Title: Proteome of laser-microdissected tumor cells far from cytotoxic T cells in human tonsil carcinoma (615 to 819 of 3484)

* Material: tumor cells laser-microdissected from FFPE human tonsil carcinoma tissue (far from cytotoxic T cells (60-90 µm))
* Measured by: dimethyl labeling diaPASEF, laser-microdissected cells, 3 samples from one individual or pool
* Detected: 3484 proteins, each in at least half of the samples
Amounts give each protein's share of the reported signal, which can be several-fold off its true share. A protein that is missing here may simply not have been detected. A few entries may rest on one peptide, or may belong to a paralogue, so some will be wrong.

615. ANXA3 – Annexin A3 [P12429]: 360 ppm
616. ATAD3A – ATPase family AAA domain-containing protein 3A [Q9NVI7]: 360 ppm
617. PMVK – Phosphomevalonate kinase [Q15126]: 360 ppm
618. EIF3A – Eukaryotic translation initiation factor 3 subunit A [Q14152]: 360 ppm
619. CDK5RAP3 – CDK5 regulatory subunit-associated protein 3 [Q96JB5]: 360 ppm
620. ASS1 – Argininosuccinate synthase [P00966]: 360 ppm
621. RRM2 – Ribonucleoside-diphosphate reductase subunit M2 [P31350]: 360 ppm
622. POLR2E – DNA-directed RNA polymerases I, II, and III subunit RPABC1 [P19388]: 360 ppm
623. DNM2 – Dynamin-2 [P50570]: 360 ppm
624. DSG2 – Desmoglein-2 [Q14126]: 360 ppm
625. JCHAIN – Immunoglobulin J chain [P01591]: 360 ppm
626. TK1 – Thymidine kinase, cytosolic [P04183]: 360 ppm, found in 2 of 3
627. HRG – Histidine-rich glycoprotein [P04196]: 360 ppm
628. DSTN – Destrin [P60981]: 360 ppm
629. LRRFIP1 – Leucine-rich repeat flightless-interacting protein 1 [Q32MZ4]: 360 ppm
630. RBM14 – RNA-binding protein 14 [Q96PK6]: 360 ppm
631. DBR1 – Lariat debranching enzyme [Q9UK59]: 360 ppm
632. SNAP23 – Synaptosomal-associated protein 23 [O00161]: 360 ppm
633. SCRIB – Protein scribble homolog [Q14160]: 360 ppm
634. UBE2N – Ubiquitin-conjugating enzyme E2 N [P61088]: 360 ppm
635. PYCARD – Apoptosis-associated speck-like protein containing a CARD [Q9ULZ3]: 360 ppm
636. PSME2 – Proteasome activator complex subunit 2 [Q9UL46]: 360 ppm
637. TNPO1 – Transportin-1 [Q92973]: 360 ppm
638. PSMB3 – Proteasome subunit beta type-3 [P49720]: 360 ppm
639. HSD17B12 – Very-long-chain 3-oxoacyl-CoA reductase [Q53GQ0]: 350 ppm
640. TMED2 – Transmembrane emp24 domain-containing protein 2 [Q15363]: 350 ppm
641. SRSF7 – Serine/arginine-rich splicing factor 7 [Q16629]: 350 ppm
642. HDAC1 – Histone deacetylase 1 [Q13547]: 350 ppm
643. RAB6A – Ras-related protein Rab-6A [P20340]: 350 ppm
644. ACTN1 – Alpha-actinin-1 [P12814]: 350 ppm
645. DSC3 – Desmocollin-3 [Q14574]: 350 ppm
646. PDIA4 – Protein disulfide-isomerase A4 [P13667]: 350 ppm
647. SLC25A24 – Mitochondrial adenyl nucleotide antiporter SLC25A24 [Q6NUK1]: 350 ppm
648. KRT80 – Keratin, type II cytoskeletal 80 [Q6KB66]: 350 ppm
649. EEF1D – Elongation factor 1-delta [P29692]: 350 ppm
650. LBR – Delta(14)-sterol reductase LBR [Q14739]: 350 ppm
651. EIF4A1 – Eukaryotic initiation factor 4A-I [P60842]: 350 ppm
652. OTUD6B – Deubiquitinase OTUD6B [Q8N6M0]: 350 ppm
653. BCAM – Basal cell adhesion molecule [P50895]: 350 ppm
654. BLVRA – Biliverdin reductase A [P53004]: 350 ppm
655. DERL1 – Derlin-1 [Q9BUN8]: 350 ppm
656. XPOT – Exportin-T [O43592]: 350 ppm
657. PKP3 – Plakophilin-3 [Q9Y446]: 350 ppm
658. CAV1 – Caveolin-1 [Q03135]: 350 ppm
659. ARID1A – AT-rich interactive domain-containing protein 1A [O14497]: 350 ppm
660. GCLM – Glutamate--cysteine ligase regulatory subunit [P48507]: 350 ppm
661. SF3B3 – Splicing factor 3B subunit 3 [Q15393]: 350 ppm
662. UGDH – UDP-glucose 6-dehydrogenase [O60701]: 350 ppm
663. RAB14 – Ras-related protein Rab-14 [P61106]: 350 ppm
664. IGHG2 – Immunoglobulin heavy constant gamma 2 [P01859]: 350 ppm
665. PRKAR2A – cAMP-dependent protein kinase type II-alpha regulatory subunit [P13861]: 340 ppm
666. PRPF38A – Pre-mRNA-splicing factor 38A [Q8NAV1]: 340 ppm
667. ATP5PF – ATP synthase peripheral stalk subunit F6, mitochondrial [P18859]: 340 ppm
668. RPL23 – Large ribosomal subunit protein uL14 [P62829]: 340 ppm
669. C18orf21 – UPF0711 protein C18orf21 [Q32NC0]: 340 ppm
670. PSMD4 – 26S proteasome non-ATPase regulatory subunit 4 [P55036]: 340 ppm
671. ETF1 – Eukaryotic peptide chain release factor subunit 1 [P62495]: 340 ppm
672. PSMA7 – Proteasome subunit alpha type-7 [O14818]: 340 ppm
673. SF3A1 – Splicing factor 3A subunit 1 [Q15459]: 340 ppm
674. OXCT1 – Succinyl-CoA:3-ketoacid coenzyme A transferase 1, mitochondrial [P55809]: 340 ppm
675. U2SURP – U2 snRNP-associated SURP motif-containing protein [O15042]: 340 ppm
676. DHX9 – ATP-dependent RNA helicase A [Q08211]: 340 ppm
677. DCPS – m7GpppX diphosphatase [Q96C86]: 340 ppm
678. MRPL3 – Large ribosomal subunit protein uL3m [P09001]: 340 ppm
679. RBBP4 – Histone-binding protein RBBP4 [Q09028]: 340 ppm
680. AHCYL1 – S-adenosylhomocysteine hydrolase-like protein 1 [O43865]: 340 ppm
681. RAB5C – Ras-related protein Rab-5C [P51148]: 340 ppm
682. RDX – Radixin [P35241]: 340 ppm
683. CMPK1 – UMP-CMP kinase [P30085]: 330 ppm
684. ECHS1 – Enoyl-CoA hydratase, mitochondrial [P30084]: 330 ppm
685. TM7SF2 – Delta(14)-sterol reductase TM7SF2 [O76062]: 330 ppm
686. CPNE3 – Copine-3 [O75131]: 330 ppm
687. VAPA – Vesicle-associated membrane protein-associated protein A [Q9P0L0]: 330 ppm
688. PATL1 – Protein PAT1 homolog 1 [Q86TB9]: 330 ppm, found in 2 of 3
689. APEX1 – DNA repair nuclease/redox regulator APEX1 [P27695]: 330 ppm
690. RACK1 – Small ribosomal subunit protein RACK1 [P63244]: 330 ppm
691. SRSF2 – Serine/arginine-rich splicing factor 2 [Q01130]: 330 ppm
692. BAG2 – BAG family molecular chaperone regulator 2 [O95816]: 330 ppm
693. PMPCA – Mitochondrial-processing peptidase subunit alpha [Q10713]: 330 ppm
694. RPL30 – Large ribosomal subunit protein eL30 [P62888]: 330 ppm
695. LSM14A – Protein LSM14 homolog A [Q8ND56]: 330 ppm
696. CRNKL1 – Crooked neck-like protein 1 [Q9BZJ0]: 330 ppm
697. KRR1 – KRR1 small subunit processome component homolog [Q13601]: 330 ppm
698. FARSB – Phenylalanine--tRNA ligase beta subunit [Q9NSD9]: 330 ppm
699. NPEPPS – Puromycin-sensitive aminopeptidase [P55786]: 330 ppm
700. NCAPH2 – Condensin-2 complex subunit H2 [Q6IBW4]: 330 ppm, found in 2 of 3
701. NUP155 – Nuclear pore complex protein Nup155 [O75694]: 330 ppm
702. SRRM1 – Serine/arginine repetitive matrix protein 1 [Q8IYB3]: 330 ppm
703. SLC1A4 – Neutral amino acid transporter A [P43007]: 330 ppm
704. VPS29 – Vacuolar protein sorting-associated protein 29 [Q9UBQ0]: 330 ppm
705. GRB2 – Growth factor receptor-bound protein 2 [P62993]: 330 ppm
706. PPP2R1A – Serine/threonine-protein phosphatase 2A 65 kDa regulatory subunit A alpha isoform [P30153]: 330 ppm
707. PPIH – Peptidyl-prolyl cis-trans isomerase H [O43447]: 330 ppm
708. DDX3X – ATP-dependent RNA helicase DDX3X [O00571]: 320 ppm
709. TSN – Translin [Q15631]: 320 ppm
710. EIF3E – Eukaryotic translation initiation factor 3 subunit E [P60228]: 320 ppm
711. PDLIM2 – PDZ and LIM domain protein 2 [Q96JY6]: 320 ppm
712. SSR4 – Translocon-associated protein subunit delta [P51571]: 320 ppm
713. PSMB9 – Proteasome subunit beta type-9 [P28065]: 320 ppm
714. PSPC1 – Paraspeckle component 1 [Q8WXF1]: 320 ppm
715. RPS20 – Small ribosomal subunit protein uS10 [P60866]: 320 ppm
716. ACADVL – Very long-chain specific acyl-CoA dehydrogenase, mitochondrial [P49748]: 320 ppm
717. SPTBN1 – Spectrin beta chain, non-erythrocytic 1 [Q01082]: 320 ppm
718. MX1 – Interferon-induced GTP-binding protein Mx1 [P20591]: 320 ppm
719. WDR1 – WD repeat-containing protein 1 [O75083]: 320 ppm
720. ACTR3 – Actin-related protein 3 [P61158]: 320 ppm
721. NDUFB5 – NADH dehydrogenase [ubiquinone] 1 beta subcomplex subunit 5, mitochondrial [O43674]: 320 ppm
722. CBX3 – Chromobox protein homolog 3 [Q13185]: 320 ppm
723. GUSB – Beta-glucuronidase [P08236]: 320 ppm
724. VDAC1 – Non-selective voltage-gated ion channel VDAC1 [P21796]: 320 ppm
725. CHDH – Choline dehydrogenase, mitochondrial [Q8NE62]: 320 ppm
726. RPL7 – Large ribosomal subunit protein uL30 [P18124]: 320 ppm
727. NONO – Non-POU domain-containing octamer-binding protein [Q15233]: 320 ppm
728. MRPL23 – Large ribosomal subunit protein uL23m [Q16540]: 320 ppm
729. KRT10 – Keratin, type I cytoskeletal 10 [P13645]: 320 ppm
730. NUP153 – Nuclear pore complex protein Nup153 [P49790]: 320 ppm
731. NUDT21 – Cleavage and polyadenylation specificity factor subunit 5 [O43809]: 320 ppm
732. POLR2D – DNA-directed RNA polymerase II subunit RPB4 [O15514]: 320 ppm
733. HNRNPUL1 – Heterogeneous nuclear ribonucleoprotein U-like protein 1 [Q9BUJ2]: 310 ppm
734. RPL18A – Large ribosomal subunit protein eL20 [Q02543]: 310 ppm
735. COA3 – Cytochrome c oxidase assembly factor 3 homolog, mitochondrial [Q9Y2R0]: 310 ppm
736. PEF1 – Peflin [Q9UBV8]: 310 ppm, found in 2 of 3
737. COL6A3 – Collagen alpha-3(VI) chain [P12111]: 310 ppm
738. PFKL – ATP-dependent 6-phosphofructokinase, liver type [P17858]: 310 ppm
739. SCIN – Scinderin [Q9Y6U3]: 310 ppm
740. RBBP7 – Histone-binding protein RBBP7 [Q16576]: 310 ppm
741. RALA – Ras-related protein Ral-A [P11233]: 310 ppm
742. IPO9 – Importin-9 [Q96P70]: 310 ppm
743. NCEH1 – Neutral cholesterol ester hydrolase 1 [Q6PIU2]: 310 ppm
744. KIF2C – Kinesin-like protein KIF2C [Q99661]: 310 ppm
745. BACC1 – BPTF-associated chromatin complex component 1 [Q8IXM2]: 310 ppm
746. ATP6V1A – V-type proton ATPase catalytic subunit A [P38606]: 310 ppm
747. THOC3 – THO complex subunit 3 [Q96J01]: 310 ppm
748. CCT7 – T-complex protein 1 subunit eta [Q99832]: 310 ppm
749. LANCL1 – Glutathione S-transferase LANCL1 [O43813]: 310 ppm
750. STT3A – Dolichyl-diphosphooligosaccharide--protein glycosyltransferase subunit STT3A [P46977]: 310 ppm
751. MCM3 – DNA replication licensing factor MCM3 [P25205]: 310 ppm
752. NAPRT – Nicotinate phosphoribosyltransferase [Q6XQN6]: 310 ppm
753. PAXX – Protein PAXX [Q9BUH6]: 310 ppm
754. LMNB2 – Lamin-B2 [Q03252]: 310 ppm
755. NUP50 – Nuclear pore complex protein Nup50 [Q9UKX7]: 310 ppm
756. CNPY2 – Protein canopy homolog 2 [Q9Y2B0]: 310 ppm
757. FLII – Protein flightless-1 homolog [Q13045]: 310 ppm
758. HDGF – Hepatoma-derived growth factor [P51858]: 310 ppm
759. ERC1 – ELKS/Rab6-interacting/CAST family member 1 [Q8IUD2]: 310 ppm
760. SERPINA7 – Thyroxine-binding globulin [P05543]: 310 ppm
761. HSPA4 – Heat shock 70 kDa protein 4 [P34932]: 310 ppm
762. CUL4A – Cullin-4A [Q13619]: 310 ppm
763. PRPSAP1 – Phosphoribosyl pyrophosphate synthase-associated protein 1 [Q14558]: 310 ppm
764. CTR9 – RNA polymerase-associated protein CTR9 homolog [Q6PD62]: 300 ppm, found in 2 of 3
765. TF – Serotransferrin [P02787]: 300 ppm
766. CANX – Calnexin [P27824]: 300 ppm
767. PKN1 – Serine/threonine-protein kinase N1 [Q16512]: 300 ppm
768. OTUB1 – Ubiquitin thioesterase OTUB1 [Q96FW1]: 300 ppm
769. NUP210 – Nuclear pore membrane glycoprotein 210 [Q8TEM1]: 300 ppm
770. VCL – Vinculin [P18206]: 300 ppm
771. GNAS – Guanine nucleotide-binding protein G(s) subunit alpha isoforms short [P63092]: 300 ppm
772. STX7 – Syntaxin-7 [O15400]: 300 ppm
773. HSPG2 – Basement membrane-specific heparan sulfate proteoglycan core protein [P98160]: 300 ppm
774. ABCD3 – ATP-binding cassette sub-family D member 3 [P28288]: 300 ppm
775. MBOAT7 – Membrane-bound acylglycerophosphatidylinositol O-acyltransferase MBOAT7 [Q96N66]: 300 ppm
776. TMX1 – Thioredoxin-related transmembrane protein 1 [Q9H3N1]: 300 ppm
777. NUMA1 – Nuclear mitotic apparatus protein 1 [Q14980]: 300 ppm
778. DHX40 – Probable ATP-dependent RNA helicase DHX40 [Q8IX18]: 300 ppm
779. H1-0 – Histone H1.0 [P07305]: 300 ppm
780. CST3 – Cystatin-C [P01034]: 300 ppm
781. PLS3 – Plastin-3 [P13797]: 300 ppm
782. CHERP – Calcium homeostasis endoplasmic reticulum protein [Q8IWX8]: 300 ppm
783. ATP5MG – ATP synthase F(0) complex subunit g, mitochondrial [O75964]: 300 ppm
784. GARS1 – Glycine--tRNA ligase [P41250]: 300 ppm
785. ATL3 – Atlastin-3 [Q6DD88]: 300 ppm
786. SHMT1 – Serine hydroxymethyltransferase, cytosolic [P34896]: 300 ppm
787. AAAS – Aladin [Q9NRG9]: 300 ppm, found in 2 of 3
788. FLOT2 – Flotillin-2 [Q14254]: 300 ppm
789. JPT2 – Jupiter microtubule associated homolog 2 [Q9H910]: 300 ppm
790. CEACAM6 – Cell adhesion molecule CEACAM6 [P40199]: 300 ppm
791. RRM1 – Ribonucleoside-diphosphate reductase large subunit [P23921]: 300 ppm
792. RER1 – Protein RER1 [O15258]: 300 ppm
793. MARCKSL1 – MARCKS-related protein [P49006]: 290 ppm
794. NAGK – N-acetyl-D-glucosamine kinase [Q9UJ70]: 290 ppm
795. PDLIM4 – PDZ and LIM domain protein 4 [P50479]: 290 ppm
796. CMAS – N-acylneuraminate cytidylyltransferase [Q8NFW8]: 290 ppm
797. HARS1 – Histidine--tRNA ligase, cytoplasmic [P12081]: 290 ppm
798. PRPF19 – Pre-mRNA-processing factor 19 [Q9UMS4]: 290 ppm
799. PLS1 – Plastin-1 [Q14651]: 290 ppm
800. BGN – Biglycan [P21810]: 290 ppm
801. HLTF – Helicase-like transcription factor [Q14527]: 290 ppm
802. NANS – N-acetylneuraminate-9-phosphate synthase [Q9NR45]: 290 ppm
803. CDV3 – Protein CDV3 homolog [Q9UKY7]: 290 ppm
804. LUM – Lumican [P51884]: 290 ppm
805. FRMPD1 – FERM and PDZ domain-containing protein 1 [Q5SYB0]: 290 ppm
806. CAPZA2 – F-actin-capping protein subunit alpha-2 [P47755]: 290 ppm
807. MAT2B – Methionine adenosyltransferase 2 subunit beta [Q9NZL9]: 290 ppm
808. IDH1 – Isocitrate dehydrogenase [NADP] cytoplasmic [O75874]: 290 ppm
809. POP7 – Ribonuclease P protein subunit p20 [O75817]: 290 ppm
810. ATP5PD – ATP synthase peripheral stalk subunit d, mitochondrial [O75947]: 290 ppm
811. IMMT – MICOS complex subunit MIC60 [Q16891]: 290 ppm
812. MACROH2A2 – Core histone macro-H2A.2 [Q9P0M6]: 290 ppm
813. ERAP1 – Endoplasmic reticulum aminopeptidase 1 [Q9NZ08]: 290 ppm
814. EIPR1 – EARP and GARP complex-interacting protein 1 [Q53HC9]: 290 ppm
815. RPS25 – Small ribosomal subunit protein eS25 [P62851]: 290 ppm
816. MYDGF – Myeloid-derived growth factor [Q969H8]: 290 ppm
817. ANXA8/ANXA8L1 – Annexin A8 [P13928]: 290 ppm
818. CUTA – Protein CutA [O60888]: 280 ppm
819. CSNK2A1 – Casein kinase II subunit alpha [P68400]: 280 ppm